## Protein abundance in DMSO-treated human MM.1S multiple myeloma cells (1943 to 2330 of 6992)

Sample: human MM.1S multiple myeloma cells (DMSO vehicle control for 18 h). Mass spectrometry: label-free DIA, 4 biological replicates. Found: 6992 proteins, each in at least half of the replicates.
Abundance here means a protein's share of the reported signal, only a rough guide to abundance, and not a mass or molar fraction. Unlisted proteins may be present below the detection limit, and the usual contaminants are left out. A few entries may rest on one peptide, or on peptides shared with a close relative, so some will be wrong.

| rank | symbol | name | share (ppm) |
| --- | --- | --- | --- |
| 1943 | PSMG3 | Proteasome assembly chaperone 3 | 58 |
| 1944 | CKS2 | Cyclin-dependent kinases regulatory subunit 2 | 58 |
| 1945 | CEBPZ | CCAAT/enhancer-binding protein zeta | 58 |
| 1946 | WNK1 | Serine/threonine-protein kinase WNK1 | 58 |
| 1947 | LRRC59 | Leucine-rich repeat-containing protein 59 | 58 |
| 1948 | DERPC | Decreased expression in renal and prostate cancer protein | 58 |
| 1949 | MRPL23 | Large ribosomal subunit protein uL23m | 58 |
| 1950 | CHTOP | Chromatin target of PRMT1 protein | 58 |
| 1951 | FAHD1 | Oxaloacetate tautomerase FAHD1, mitochondrial | 58 |
| 1952 | MSH3 | DNA mismatch repair protein Msh3 | 58 |
| 1953 | OXSM | 3-oxoacyl-[acyl-carrier-protein] synthase, mitochondrial | 58 |
| 1954 | AKR1C3 | Aldo-keto reductase family 1 member C3 | 58 |
| 1955 | EIF2B4 | Translation initiation factor eIF2B subunit delta | 58 |
| 1956 | DOHH | Deoxyhypusine hydroxylase | 58 |
| 1957 | TBC1D8B | TBC1 domain family member 8B | 58 |
| 1958 | HSDL2 | Hydroxysteroid dehydrogenase-like protein 2 | 58 |
| 1959 | OTULIN | Ubiquitin thioesterase otulin | 58 |
| 1960 | USP24 | Ubiquitin carboxyl-terminal hydrolase 24 | 58 |
| 1961 | FLI1 | Friend leukemia integration 1 transcription factor | 58 |
| 1962 | TSEN15 | tRNA-splicing endonuclease subunit Sen15 | 58 |
| 1963 | ICAM3 | Intercellular adhesion molecule 3 | 58 |
| 1964 | ARID2 | AT-rich interactive domain-containing protein 2 | 58 |
| 1965 | VPS45 | Vacuolar protein sorting-associated protein 45 | 58 |
| 1966 | BCR | Breakpoint cluster region protein | 58 |
| 1967 | ASL | Argininosuccinate lyase | 58 |
| 1968 | HPF1 | Histone PARylation factor 1 | 58 |
| 1969 | WBP2 | WW domain-binding protein 2 | 58 |
| 1970 | CLPB | Mitochondrial disaggregase | 58 |
| 1971 | ZZEF1 | Zinc finger ZZ-type and EF-hand domain-containing protein 1 | 58 |
| 1972 | PICALM | Phosphatidylinositol-binding clathrin assembly protein | 57 |
| 1973 | USP15 | Ubiquitin carboxyl-terminal hydrolase 15 | 57 |
| 1974 | SLTM | SAFB-like transcription modulator | 57 |
| 1975 | RBM22 | Pre-mRNA-splicing factor RBM22 | 57 |
| 1976 | DHX16 | Pre-mRNA-splicing factor ATP-dependent RNA helicase DHX16 | 57 |
| 1977 | SEC22B | Vesicle-trafficking protein SEC22b | 57 |
| 1978 | MKI67 | Proliferation marker protein Ki-67 | 57 |
| 1979 | ZYX | Zyxin | 57 |
| 1980 | LAMTOR1 | Ragulator complex protein LAMTOR1 | 57 |
| 1981 | DERA | Deoxyribose-phosphate aldolase | 57 |
| 1982 | SCAF11 | Protein SCAF11 | 57 |
| 1983 | AAAS | Aladin | 57 |
| 1984 | CCNB1 | G2/mitotic-specific cyclin-B1 | 57 |
| 1985 | PSMB8 | Proteasome subunit beta type-8 | 57 |
| 1986 | LRBA | Lipopolysaccharide-responsive and beige-like anchor protein | 57 |
| 1987 | PRPF3 | U4/U6 small nuclear ribonucleoprotein Prp3 | 57 |
| 1988 | INPP5D | Phosphatidylinositol 3,4,5-trisphosphate 5-phosphatase 1 | 57 |
| 1989 | DCAF8 | DDB1- and CUL4-associated factor 8 | 57 |
| 1990 | CALR | Calreticulin | 57 |
| 1991 | GADD45GIP1 | Large ribosomal subunit protein mL64 | 57 |
| 1992 | PTGES2 | Prostaglandin E synthase 2 | 57 |
| 1993 | CNOT9 | CCR4-NOT transcription complex subunit 9 | 57 |
| 1994 | CUL2 | Cullin-2 | 57 |
| 1995 | PPM1B/PPM1A | Protein phosphatase 1B | 57 |
| 1996 | AP3M1 | AP-3 complex subunit mu-1 | 57 |
| 1997 | QKI | KH domain-containing RNA-binding protein QKI | 57 |
| 1998 | CDC123 | Translation initiation factor eIF2 assembly protein | 57 |
| 1999 | SCAF4/SCAF8 | SR-related and CTD-associated factor 4 | 56 |
| 2000 | MAP3K3 | Mitogen-activated protein kinase kinase kinase 3 | 56 |
| 2001 | BRD2 | Bromodomain-containing protein 2 | 56 |
| 2002 | PCYT2 | Ethanolamine-phosphate cytidylyltransferase | 56 |
| 2003 | GBA1 | Lysosomal acid glucosylceramidase | 56 |
| 2004 | YTHDC1 | YTH domain-containing protein 1 | 56 |
| 2005 | PPA2 | Inorganic diphosphatase | 56 |
| 2006 | NT5C2 | Cytosolic purine 5'-nucleotidase | 56 |
| 2007 | SFXN2 | Sideroflexin-2 | 56 |
| 2008 | MSL1 | Male-specific lethal 1 homolog | 56 |
| 2009 | PEX19 | Peroxisomal biogenesis factor 19 | 56 |
| 2010 | CDK6 | Cyclin-dependent kinase 6 | 56 |
| 2011 | RBBP9 | Serine hydrolase RBBP9 | 56 |
| 2012 | CPPED1 | Serine/threonine-protein phosphatase CPPED1 | 56 |
| 2013 | PTBP3 | Polypyrimidine tract-binding protein 3 | 56 |
| 2014 | GGA1 | ADP-ribosylation factor-binding protein GGA1 | 56 |
| 2015 | STAG2/STAG1 | Cohesin subunit SA-2 | 56 |
| 2016 | NMD3 | 60S ribosomal export protein NMD3 | 56 |
| 2017 | TAF10 | Transcription initiation factor TFIID subunit 10 | 56 |
| 2018 | ZNF593 | Zinc finger protein 593 | 56 |
| 2019 | PNPO | Pyridoxine-5'-phosphate oxidase | 56 |
| 2020 | C5orf22 | UPF0489 protein C5orf22 | 56 |
| 2021 | PPP6C | Serine/threonine-protein phosphatase 6 catalytic subunit | 55 |
| 2022 | MRPS18B | Small ribosomal subunit protein mS40 | 55 |
| 2023 | NDUFV1 | NADH dehydrogenase [ubiquinone] flavoprotein 1, mitochondrial | 55 |
| 2024 | EIF1AD | Probable RNA-binding protein EIF1AD | 55 |
| 2025 | SCAMP4 | Secretory carrier-associated membrane protein 4 | 55 |
| 2026 | NDUFA7 | NADH dehydrogenase [ubiquinone] 1 alpha subcomplex subunit 7 | 55 |
| 2027 | PCID2 | PCI domain-containing protein 2 | 55 |
| 2028 | GOLGB1 | Golgin subfamily B member 1 | 55 |
| 2029 | LSG1 | Large subunit GTPase 1 homolog | 55 |
| 2030 | MRPS18A | Large ribosomal subunit protein mL66 | 55 |
| 2031 | NEK7 | Serine/threonine-protein kinase Nek7 | 55 |
| 2032 | VAT1 | Synaptic vesicle membrane protein VAT-1 homolog | 55 |
| 2033 | AATF | Protein AATF | 55 |
| 2034 | TPX2 | Targeting protein for Xklp2 | 55 |
| 2035 | CD47 | Leukocyte surface antigen CD47 | 55 |
| 2036 | VPS25 | Vacuolar protein-sorting-associated protein 25 | 55 |
| 2037 | CSNK2A2 | Casein kinase II subunit alpha' | 55 |
| 2038 | KYAT3 | Kynurenine--oxoglutarate transaminase 3 | 55 |
| 2039 | BAG2 | BAG family molecular chaperone regulator 2 | 55 |
| 2040 | RTF2 | Replication termination factor 2 | 55 |
| 2041 | UGDH | UDP-glucose 6-dehydrogenase | 55 |
| 2042 | CARM1 | Histone-arginine methyltransferase CARM1 | 55 |
| 2043 | KDM1A | Lysine-specific histone demethylase 1A | 55 |
| 2044 | RABGGTB | Geranylgeranyl transferase type-2 subunit beta | 55 |
| 2045 | GCA | Grancalcin | 55 |
| 2046 | ZNF787 | Zinc finger protein 787 | 54 |
| 2047 | PNO1 | RNA-binding protein PNO1 | 54 |
| 2048 | GLDC | Glycine dehydrogenase (decarboxylating), mitochondrial | 54 |
| 2049 | FKBP15 | FK506-binding protein 15 | 54 |
| 2050 | CHMP2B | Charged multivesicular body protein 2b | 54 |
| 2051 | NUP58 | Nucleoporin p58/p45 | 54 |
| 2052 | VPS16 | Vacuolar protein sorting-associated protein 16 homolog | 54 |
| 2053 | PSMB7 | Proteasome subunit beta type-7 | 54 |
| 2054 | RAP1B/RAP1A | Ras-related protein Rap-1b | 54 |
| 2055 | MPST | 3-mercaptopyruvate sulfurtransferase | 54 |
| 2056 | TFB2M | Dimethyladenosine transferase 2, mitochondrial | 54 |
| 2057 | PURB | Transcriptional regulator protein Pur-beta | 54 |
| 2058 | EPB41L2 | Band 4.1-like protein 2 | 54 |
| 2059 | NENF | Neudesin | 54 |
| 2060 | POLR1G | DNA-directed RNA polymerase I subunit RPA34 | 54 |
| 2061 | SPATS2 | Spermatogenesis-associated serine-rich protein 2 | 54 |
| 2062 | VPS13C | Intermembrane lipid transfer protein VPS13C | 54 |
| 2063 | RTCA | RNA 3'-terminal phosphate cyclase | 54 |
| 2064 | PRPSAP1 | Phosphoribosyl pyrophosphate synthase-associated protein 1 | 54 |
| 2065 | ADGRG1 | Adhesion G-protein coupled receptor G1 | 54 |
| 2066 | PPP2R5D | Serine/threonine-protein phosphatase 2A 56 kDa regulatory subunit delta isoform | 54 |
| 2067 | TXLNG | Gamma-taxilin | 54 |
| 2068 | PRMT7 | Protein arginine N-methyltransferase 7 | 54 |
| 2069 | SNRNP27 | U4/U6.U5 small nuclear ribonucleoprotein 27 kDa protein | 54 |
| 2070 | MRRF | Ribosome-recycling factor, mitochondrial | 54 |
| 2071 | COMMD1 | COMM domain-containing protein 1 | 53 |
| 2072 | MTDH | Protein LYRIC | 53 |
| 2073 | IFI30 | Gamma-interferon-inducible lysosomal thiol reductase | 53 |
| 2074 | HS1BP3 | HCLS1-binding protein 3 | 53 |
| 2075 | NMRK1 | Nicotinamide riboside kinase 1 | 53 |
| 2076 | CTR9 | RNA polymerase-associated protein CTR9 homolog | 53 |
| 2077 | TXNL4A | Thioredoxin-like protein 4A | 53 |
| 2078 | STK17B | Serine/threonine-protein kinase 17B | 53 |
| 2079 | ANKRD28/ANKRD44 | Serine/threonine-protein phosphatase 6 regulatory ankyrin repeat subunit A | 53 |
| 2080 | ESD | S-formylglutathione hydrolase | 53 |
| 2081 | NCK2 | Cytoplasmic protein NCK2 | 53 |
| 2082 | NLN | Neurolysin, mitochondrial | 53 |
| 2083 | MALT1 | Mucosa-associated lymphoid tissue lymphoma translocation protein 1 | 53 |
| 2084 | ACAA1 | 3-ketoacyl-CoA thiolase, peroxisomal | 53 |
| 2085 | RPP30 | Ribonuclease P protein subunit p30 | 53 |
| 2086 | ACSL4 | Long-chain-fatty-acid--CoA ligase 4 | 53 |
| 2087 | GTF2B | Transcription initiation factor IIB | 53 |
| 2088 | AGO3/AGO4/AGO2/… | Protein argonaute-3 | 53 |
| 2089 | ATP6V1D | V-type proton ATPase subunit D | 53 |
| 2090 | NFS1 | Cysteine desulfurase | 53 |
| 2091 | EIF2D | Eukaryotic translation initiation factor 2D | 53 |
| 2092 | NCBP2 | Nuclear cap-binding protein subunit 2 | 53 |
| 2093 | SKIC3 | Superkiller complex protein 3 | 53 |
| 2094 | KHDC4 | KH homology domain-containing protein 4 | 53 |
| 2095 | IPO4 | Importin-4 | 53 |
| 2096 | CUL3 | Cullin-3 | 53 |
| 2097 | ECI2 | Enoyl-CoA delta isomerase 2 | 53 |
| 2098 | CTNNBL1 | Beta-catenin-like protein 1 | 53 |
| 2099 | NXF1 | Nuclear RNA export factor 1 | 53 |
| 2100 | HSP90AB4P | Putative heat shock protein HSP 90-beta 4 | 53 |
| 2101 | GRIPAP1 | GRIP1-associated protein 1 | 52 |
| 2102 | PTPN1 | Tyrosine-protein phosphatase non-receptor type 1 | 52 |
| 2103 | C11orf54 | Ester hydrolase C11orf54 | 52 |
| 2104 | UBE2G1 | Ubiquitin-conjugating enzyme E2 G1 | 52 |
| 2105 | NUDT9 | ADP-ribose pyrophosphatase, mitochondrial | 52 |
| 2106 | GNG7 | Guanine nucleotide-binding protein G(I)/G(S)/G(O) subunit gamma-7 | 52 |
| 2107 | TBC1D2B | TBC1 domain family member 2B | 52 |
| 2108 | GOLGA2 | Golgin subfamily A member 2 | 52 |
| 2109 | RNPC3 | RNA-binding region-containing protein 3 | 52 |
| 2110 | POLE4 | DNA polymerase epsilon subunit 4 | 52 |
| 2111 | BOD1L1 | Biorientation of chromosomes in cell division protein 1-like 1 | 52 |
| 2112 | CDC73 | Parafibromin | 52 |
| 2113 | GUK1 | Guanylate kinase | 52 |
| 2114 | GMPR2 | GMP reductase 2 | 52 |
| 2115 | ELP1 | Elongator complex protein 1 | 52 |
| 2116 | RAB35 | Ras-related protein Rab-35 | 52 |
| 2117 | RNASEH2A | Ribonuclease H2 subunit A | 52 |
| 2118 | MAD1L1 | Mitotic spindle assembly checkpoint protein MAD1 | 52 |
| 2119 | GTF3C5 | General transcription factor 3C polypeptide 5 | 52 |
| 2120 | GTPBP1 | GTP-binding protein 1 | 52 |
| 2121 | ABHD11 | sn-1-specific diacylglycerol lipase ABHD11 | 52 |
| 2122 | MRPL47 | Large ribosomal subunit protein uL29m | 52 |
| 2123 | STEEP1 | STING ER exit protein | 52 |
| 2124 | INTS13 | Integrator complex subunit 13 | 52 |
| 2125 | ENY2 | Transcription and mRNA export factor ENY2 | 52 |
| 2126 | CEP97 | Centrosomal protein of 97 kDa | 52 |
| 2127 | ZNF330 | Zinc finger protein 330 | 52 |
| 2128 | MRPS28 | Small ribosomal subunit protein bS1m | 51 |
| 2129 | POLR2L | DNA-directed RNA polymerases I, II, and III subunit RPABC5 | 51 |
| 2130 | DCTD | Deoxycytidylate deaminase | 51 |
| 2131 | PAIP1 | Polyadenylate-binding protein-interacting protein 1 | 51 |
| 2132 | PRKCD | Protein kinase C delta type | 51 |
| 2133 | GID8 | Glucose-induced degradation protein 8 homolog | 51 |
| 2134 | GON7 | EKC/KEOPS complex subunit GON7 | 51 |
| 2135 | TTN | Titin | 51 |
| 2136 | F11R | Junctional adhesion molecule A | 51 |
| 2137 | SCARB2 | Lysosome membrane protein 2 | 51 |
| 2138 | SMARCA5/SMARCA1 | SWI/SNF-related matrix-associated actin-dependent regulator of chromatin subfamily A member 5 | 51 |
| 2139 | SHPK | Sedoheptulokinase | 51 |
| 2140 | RNF20 | E3 ubiquitin-protein ligase BRE1A | 51 |
| 2141 | NUDT8 | Mitochondrial coenzyme A diphosphatase NUDT8 | 51 |
| 2142 | PBK | Lymphokine-activated killer T-cell-originated protein kinase | 51 |
| 2143 | NDUFS6 | NADH dehydrogenase [ubiquinone] iron-sulfur protein 6, mitochondrial | 51 |
| 2144 | LYPLAL1 | Lysophospholipase-like protein 1 | 51 |
| 2145 | ARMC6 | Armadillo repeat-containing protein 6 | 51 |
| 2146 | SYNE1 | Nesprin-1 | 51 |
| 2147 | DHX33 | ATP-dependent RNA helicase DHX33 | 51 |
| 2148 | GABPA | GA-binding protein alpha chain | 51 |
| 2149 | PKN1 | Serine/threonine-protein kinase N1 | 51 |
| 2150 | EEA1 | Early endosome antigen 1 | 51 |
| 2151 | NSUN5 | 28S rRNA (cytosine-C(5))-methyltransferase | 51 |
| 2152 | GRN | Progranulin | 50 |
| 2153 | CUL4B | Cullin-4B | 50 |
| 2154 | MRPL9 | Large ribosomal subunit protein bL9m | 50 |
| 2155 | BORCS5 | BLOC-1-related complex subunit 5 | 50 |
| 2156 | NUDT2 | Bis(5'-nucleosyl)-tetraphosphatase [asymmetrical] | 50 |
| 2157 | SEH1L | Nucleoporin SEH1 | 50 |
| 2158 | CYFIP1 | Cytoplasmic FMR1-interacting protein 1 | 50 |
| 2159 | NLE1 | Notchless protein homolog 1 | 50 |
| 2160 | NCK1 | SH2/SH3 adapter protein NCK1 | 50 |
| 2161 | UTP18 | U3 small nucleolar RNA-associated protein 18 homolog | 50 |
| 2162 | PDXP | Chronophin | 50 |
| 2163 | EIF2B1 | Translation initiation factor eIF2B subunit alpha | 50 |
| 2164 | EIF4G1 | Eukaryotic translation initiation factor 4 gamma 1 | 50 |
| 2165 | PSME3IP1 | PSME3-interacting protein | 50 |
| 2166 | TRAPPC8 | Trafficking protein particle complex subunit 8 | 50 |
| 2167 | HSD17B12 | Very-long-chain 3-oxoacyl-CoA reductase | 50 |
| 2168 | PCK2 | Phosphoenolpyruvate carboxykinase [GTP], mitochondrial | 50 |
| 2169 | CHEK2 | Serine/threonine-protein kinase Chk2 | 50 |
| 2170 | CRLF3 | Cytokine receptor-like factor 3 | 50 |
| 2171 | POLR1A | DNA-directed RNA polymerase I subunit RPA1 | 50 |
| 2172 | FIS1 | Mitochondrial fission 1 protein | 50 |
| 2173 | SYK | Tyrosine-protein kinase SYK | 50 |
| 2174 | COG5 | Conserved oligomeric Golgi complex subunit 5 | 50 |
| 2175 | ARHGAP25 | Rho GTPase-activating protein 25 | 50 |
| 2176 | MCCC1 | Methylcrotonoyl-CoA carboxylase subunit alpha, mitochondrial | 50 |
| 2177 | GLCCI1 | Glucocorticoid-induced transcript 1 protein | 50 |
| 2178 | RPE | Ribulose-phosphate 3-epimerase | 50 |
| 2179 | PHF6 | PHD finger protein 6 | 50 |
| 2180 | UBE2A | Ubiquitin-conjugating enzyme E2 A | 50 |
| 2181 | APIP | Methylthioribulose-1-phosphate dehydratase | 50 |
| 2182 | CPSF2 | Cleavage and polyadenylation specificity factor subunit 2 | 50 |
| 2183 | MRPS10 | Small ribosomal subunit protein uS10m | 50 |
| 2184 | ZFYVE19 | Abscission/NoCut checkpoint regulator | 50 |
| 2185 | PARP10 | Protein mono-ADP-ribosyltransferase PARP10 | 50 |
| 2186 | RACGAP1 | Rac GTPase-activating protein 1 | 50 |
| 2187 | BAD | Bcl2-associated agonist of cell death | 49 |
| 2188 | HDAC7 | Histone deacetylase 7 | 49 |
| 2189 | CPSF1 | Cleavage and polyadenylation specificity factor subunit 1 | 49 |
| 2190 | BST2 | Bone marrow stromal antigen 2 | 49 |
| 2191 | AGK | Acylglycerol kinase, mitochondrial | 49 |
| 2192 | BRIX1 | Ribosome biogenesis protein BRX1 homolog | 49 |
| 2193 | DGCR6L | Protein DGCR6L | 49 |
| 2194 | SYAP1 | Synapse-associated protein 1 | 49 |
| 2195 | RNF114 | E3 ubiquitin-protein ligase RNF114 | 49 |
| 2196 | SLC1A5 | Neutral amino acid transporter B(0) | 49 |
| 2197 | SELENOF | Selenoprotein F | 49 |
| 2198 | SNX17 | Sorting nexin-17 | 49 |
| 2199 | DDA1 | DET1- and DDB1-associated protein 1 | 49 |
| 2200 | FXR2 | RNA-binding protein FXR2 | 49 |
| 2201 | ZFP91 | E3 ubiquitin-protein ligase ZFP91 | 49 |
| 2202 | DMAP1 | DNA methyltransferase 1-associated protein 1 | 49 |
| 2203 | RNGTT | mRNA-capping enzyme | 49 |
| 2204 | NUDCD3 | NudC domain-containing protein 3 | 49 |
| 2205 | PUDP | Pseudouridine-5'-phosphatase | 49 |
| 2206 | EHBP1L1 | EH domain-binding protein 1-like protein 1 | 49 |
| 2207 | TOP2B | DNA topoisomerase 2-beta | 49 |
| 2208 | YTHDF3/YTHDF1 | YTH domain-containing family protein 3 | 49 |
| 2209 | FHOD1 | FH1/FH2 domain-containing protein 1 | 49 |
| 2210 | AVEN | Cell death regulator Aven | 49 |
| 2211 | DYNLT3 | Dynein light chain Tctex-type 3 | 49 |
| 2212 | UTP14A | U3 small nucleolar RNA-associated protein 14 homolog A | 49 |
| 2213 | SRPK1 | SRSF protein kinase 1 | 49 |
| 2214 | ARIH1 | E3 ubiquitin-protein ligase ARIH1 | 49 |
| 2215 | ARHGEF12 | Rho guanine nucleotide exchange factor 12 | 49 |
| 2216 | WAPL | Wings apart-like protein homolog | 49 |
| 2217 | PLCG2 | 1-phosphatidylinositol 4,5-bisphosphate phosphodiesterase gamma-2 | 49 |
| 2218 | LIMS1 | LIM and senescent cell antigen-like-containing domain protein 1 | 49 |
| 2219 | UHRF2 | E3 ubiquitin-protein ligase UHRF2 | 49 |
| 2220 | TOP2A | DNA topoisomerase 2-alpha | 49 |
| 2221 | MPP1 | 55 kDa erythrocyte membrane protein | 49 |
| 2222 | ACACA | Acetyl-CoA carboxylase 1 | 49 |
| 2223 | HIBCH | 3-hydroxyisobutyryl-CoA hydrolase, mitochondrial | 49 |
| 2224 | MRTFA | Myocardin-related transcription factor A | 49 |
| 2225 | PAAF1 | Proteasomal ATPase-associated factor 1 | 49 |
| 2226 | SREK1 | Splicing regulatory glutamine/lysine-rich protein 1 | 49 |
| 2227 | ACP2 | Lysosomal acid phosphatase | 49 |
| 2228 | EXOSC4 | Exosome complex component RRP41 | 49 |
| 2229 | LRRC57 | Leucine-rich repeat-containing protein 57 | 49 |
| 2230 | LPIN1 | Phosphatidate phosphatase LPIN1 | 49 |
| 2231 | KYAT1 | Kynurenine--oxoglutarate transaminase 1 | 49 |
| 2232 | POLD2 | DNA polymerase delta subunit 2 | 49 |
| 2233 | VASP | Vasodilator-stimulated phosphoprotein | 49 |
| 2234 | WDR11 | WD repeat-containing protein 11 | 49 |
| 2235 | PTMS | Parathymosin | 49 |
| 2236 | UBE2Q1 | Ubiquitin-conjugating enzyme E2 Q1 | 48 |
| 2237 | CWF19L1 | CWF19-like protein 1 | 48 |
| 2238 | FOXK1/FOXK2 | Forkhead box protein K1 | 48 |
| 2239 | ZNF622 | Cytoplasmic 60S subunit biogenesis factor ZNF622 | 48 |
| 2240 | ATAD2 | ATPase family AAA domain-containing protein 2 | 48 |
| 2241 | MSTO1 | Protein misato homolog 1 | 48 |
| 2242 | PALS2 | Protein PALS2 | 48 |
| 2243 | PPP6R3 | Serine/threonine-protein phosphatase 6 regulatory subunit 3 | 48 |
| 2244 | NUP37 | Nucleoporin Nup37 | 48 |
| 2245 | RRP15 | RRP15-like protein | 48 |
| 2246 | ATAD3A | ATPase family AAA domain-containing protein 3A | 48 |
| 2247 | CMSS1 | Protein CMSS1 | 48 |
| 2248 | BRK1 | Protein BRICK1 | 48 |
| 2249 | COIL | Coilin | 48 |
| 2250 | ISY1 | Pre-mRNA-splicing factor ISY1 homolog | 48 |
| 2251 | PCNT | Pericentrin | 48 |
| 2252 | ABHD10 | Palmitoyl-protein thioesterase ABHD10, mitochondrial | 48 |
| 2253 | NOP53 | Ribosome biogenesis protein NOP53 | 48 |
| 2254 | ITSN2 | Intersectin-2 | 48 |
| 2255 | UQCRC2 | Cytochrome b-c1 complex subunit 2, mitochondrial | 48 |
| 2256 | AP3S2 | AP-3 complex subunit sigma-2 | 48 |
| 2257 | DNAJC2 | DnaJ homolog subfamily C member 2 | 48 |
| 2258 | POLR1B | DNA-directed RNA polymerase I subunit RPA2 | 48 |
| 2259 | NUFIP2 | FMR1-interacting protein NUFIP2 | 48 |
| 2260 | AGMAT | Guanidino acid hydrolase, mitochondrial | 48 |
| 2261 | RBBP6 | E3 ubiquitin-protein ligase RBBP6 | 48 |
| 2262 | DUOX2/DUOX1 | Dual oxidase 2 | 47 |
| 2263 | ALAD | Delta-aminolevulinic acid dehydratase | 47 |
| 2264 | CDC40 | Pre-mRNA-processing factor 17 | 47 |
| 2265 | PDE6D | Retinal rod rhodopsin-sensitive cGMP 3',5'-cyclic phosphodiesterase subunit delta | 47 |
| 2266 | RPS6KA3 | Ribosomal protein S6 kinase alpha-3 | 47 |
| 2267 | YTHDF1 | YTH domain-containing family protein 1 | 47 |
| 2268 | NME7 | Nucleoside diphosphate kinase homolog 7 | 47 |
| 2269 | WASHC3 | WASH complex subunit 3 | 47 |
| 2270 | MAP2K4 | Dual specificity mitogen-activated protein kinase kinase 4 | 47 |
| 2271 | COMMD9 | COMM domain-containing protein 9 | 47 |
| 2272 | PWP1 | Periodic tryptophan protein 1 homolog | 47 |
| 2273 | STAU1 | Double-stranded RNA-binding protein Staufen homolog 1 | 47 |
| 2274 | TRIM47 | E3 ubiquitin-protein ligase TRIM47 | 47 |
| 2275 | TOM1 | Target of Myb1 membrane trafficking protein | 47 |
| 2276 | THOC7 | THO complex subunit 7 | 47 |
| 2277 | UFSP2 | Ufm1-specific protease 2 | 47 |
| 2278 | OVCA2 | Esterase OVCA2 | 47 |
| 2279 | RABEP1 | Rab GTPase-binding effector protein 1 | 47 |
| 2280 | PAPOLA | Poly(A) polymerase alpha | 47 |
| 2281 | ASMTL | Probable bifunctional dTTP/UTP pyrophosphatase/methyltransferase protein | 47 |
| 2282 | MAP7D1 | MAP7 domain-containing protein 1 | 47 |
| 2283 | LDLRAP1 | Low density lipoprotein receptor adapter protein 1 | 47 |
| 2284 | SPOUT1 | 28S rRNA (uridine-N(3))-methyltransferase | 47 |
| 2285 | TRMT61A | tRNA (adenine(58)-N(1))-methyltransferase catalytic subunit TRMT61A | 47 |
| 2286 | CBR3 | Carbonyl reductase [NADPH] 3 | 47 |
| 2287 | CDV3 | Protein CDV3 homolog | 47 |
| 2288 | DUSP22 | Dual specificity protein phosphatase 22 | 47 |
| 2289 | ACP6 | Lysophosphatidic acid phosphatase type 6 | 47 |
| 2290 | NGDN | Neuroguidin | 47 |
| 2291 | OSBPL9 | Oxysterol-binding protein-related protein 9 | 47 |
| 2292 | SHTN1 | Shootin-1 | 47 |
| 2293 | AFG2A | ATPase family gene 2 protein homolog A | 47 |
| 2294 | PHC3 | Polyhomeotic-like protein 3 | 47 |
| 2295 | CASP2 | Caspase-2 | 47 |
| 2296 | CARMIL2 | Capping protein, Arp2/3 and myosin-I linker protein 2 | 46 |
| 2297 | NIBAN1 | Protein Niban 1 | 46 |
| 2298 | SUCLA2 | Succinate--CoA ligase [ADP-forming] subunit beta, mitochondrial | 46 |
| 2299 | ZCCHC8 | Zinc finger CCHC domain-containing protein 8 | 46 |
| 2300 | TSNAX | Translin-associated protein X | 46 |
| 2301 | DDX10 | Probable ATP-dependent RNA helicase DDX10 | 46 |
| 2302 | VPS39 | Vam6/Vps39-like protein | 46 |
| 2303 | GAPVD1 | GTPase-activating protein and VPS9 domain-containing protein 1 | 46 |
| 2304 | UTP4 | U3 small nucleolar RNA-associated protein 4 homolog | 46 |
| 2305 | PGK2 | Phosphoglycerate kinase 2 | 46 |
| 2306 | MCC | Colorectal mutant cancer protein | 46 |
| 2307 | GTF2F2 | General transcription factor IIF subunit 2 | 46 |
| 2308 | TRADD | Tumor necrosis factor receptor type 1-associated DEATH domain protein | 46 |
| 2309 | SLK | STE20-like serine/threonine-protein kinase | 46 |
| 2310 | SNX6 | Sorting nexin-6 | 46 |
| 2311 | STBD1 | Starch-binding domain-containing protein 1 | 46 |
| 2312 | THG1L | Probable tRNA(His) guanylyltransferase | 46 |
| 2313 | TLE3 | Transducin-like enhancer protein 3 | 46 |
| 2314 | NUDCD2 | NudC domain-containing protein 2 | 46 |
| 2315 | KIF2A | Kinesin-like protein KIF2A | 46 |
| 2316 | USP16 | Ubiquitin carboxyl-terminal hydrolase 16 | 46 |
| 2317 | SPECC1 | Cytospin-B | 46 |
| 2318 | UQCRC1 | Cytochrome b-c1 complex subunit 1, mitochondrial | 46 |
| 2319 | CHMP7 | Charged multivesicular body protein 7 | 46 |
| 2320 | NBAS | NBAS subunit of NRZ tethering complex | 46 |
| 2321 | PITHD1 | PITH domain-containing protein 1 | 46 |
| 2322 | BIRC6 | Dual E2 ubiquitin-conjugating enzyme/E3 ubiquitin-protein ligase BIRC6 | 46 |
| 2323 | CGGBP1 | CGG triplet repeat-binding protein 1 | 46 |
| 2324 | PIH1D1 | PIH1 domain-containing protein 1 | 45 |
| 2325 | AGPS | Alkyldihydroxyacetonephosphate synthase, peroxisomal | 45 |
| 2326 | CCDC97 | Coiled-coil domain-containing protein 97 | 45 |
| 2327 | MEF2C | MADS box transcription enhancer factor 2, polypeptide C (Myocyte enhancer factor 2C), isoform CRA_e | 45 |
| 2328 | EXOSC7 | Exosome complex component RRP42 | 45 |
| 2329 | AK1 | Adenylate kinase isoenzyme 1 | 45 |
| 2330 | PPP1R10 | Serine/threonine-protein phosphatase 1 regulatory subunit 10 | 45 |